# MRPL49 Large ribosomal subunit protein bL21m in Saccharomyces cerevisiae

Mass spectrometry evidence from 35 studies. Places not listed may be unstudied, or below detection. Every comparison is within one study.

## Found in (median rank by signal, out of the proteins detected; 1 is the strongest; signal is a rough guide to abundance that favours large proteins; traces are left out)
• cultured cells; #1700 of 3700 (25 studies, middle half 1500 to 2100)

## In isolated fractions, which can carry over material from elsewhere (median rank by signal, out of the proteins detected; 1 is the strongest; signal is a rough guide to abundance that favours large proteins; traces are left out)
• cultured cells, 3,000 g pellet; #540 of 3900 (1 study)
• cultured cells, mitochondria; #470 of 2700 (4 studies, 300 to 600)
• cultured cells, 1,000 g pellet; #630 of 3900 (1 study)

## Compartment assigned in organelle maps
• mitochondrion; yeast cells

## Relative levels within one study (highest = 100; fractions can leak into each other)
• fractions of cultured cells: 3,000 g pellet 100, 1,000 g pellet 68, 6,000 g pellet 20

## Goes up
• Saccharomyces cerevisiae cells; UPF3 deletion vs wild type: 1.8-fold (n=4)
• Saccharomyces cerevisiae W303-derived yeast cells; atg13 deletion vs wild type, both under nitrogen starvation: 1.7-fold (n=3)
• Saccharomyces cerevisiae W303-derived yeast cells; atg13 pho81 double deletion vs wild type, both under nitrogen starvation: 1.8-fold (n=3)
• Saccharomyces cerevisiae cells; ethanol vs glucose as carbon source, wild type: 2.3-fold (n=4)

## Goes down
• diploid SK1 budding yeast cells; 10 h vs 0 h in sporulation medium: 1.7-fold (n=3)
• whole-cell homogenate of Saccharomyces cerevisiae (strain SSY122) cells grown in SCD medium; 8 mM DTT (2 h) vs untreated: 1.6-fold (n=3)

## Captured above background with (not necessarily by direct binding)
• anti-HA pull-downs from Saccharomyces cerevisiae cell lysates; HA-PUB1 WT pull-down vs background control pull-down: 17-fold (n=5)
• anti-HA pull-downs from Saccharomyces cerevisiae cell lysates; HA-PUB1 mutant N pull-down vs background control pull-down: 7.3-fold (n=5)
• TAP pull-downs from Saccharomyces cerevisiae BY4741 cells grown in YPD; Prp43-TAP pull-down vs untagged control pull-down: quantified only in Prp43-TAP (n=4)
• anti-FLAG pull-downs from Saccharomyces cerevisiae cells; FLAG-tagged Jlp2 pull-down vs HA-tagged Jlp2 control: 40-fold (n=4)
• anti-FLAG pull-downs from lysed mitochondria of Saccharomyces cerevisiae; Phb2-FLAG pull-down vs untagged wild-type control, LDS elution: 3.6-fold (n=3)

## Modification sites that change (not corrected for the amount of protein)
• S146 phosphorylation (P40858): Saccharomyces cerevisiae cells grown in SD medium; 8 days of starvation vs exponential growth, both untreated: quantified only in day 8 untreated (n=3)
• S146 phosphorylation (P40858): Saccharomyces cerevisiae cells grown in SD medium; heat shock vs exponential growth, both untreated: quantified only in heat shock untreated (n=3)